== 2-isopropylmalate synthase / (R)-citramalate synthase (leuA1) in Haloferax volcanii ==

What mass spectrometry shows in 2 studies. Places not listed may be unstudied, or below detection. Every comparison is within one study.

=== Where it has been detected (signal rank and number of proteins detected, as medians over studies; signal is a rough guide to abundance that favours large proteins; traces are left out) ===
- cultured cells	#1400 of 2200 (1 study)

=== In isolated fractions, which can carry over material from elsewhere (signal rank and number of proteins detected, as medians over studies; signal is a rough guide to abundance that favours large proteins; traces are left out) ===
- cultured cells, soluble fraction	#110 of 2200 (1 study)
- cultured cells, membranes	#260 of 2200 (1 study)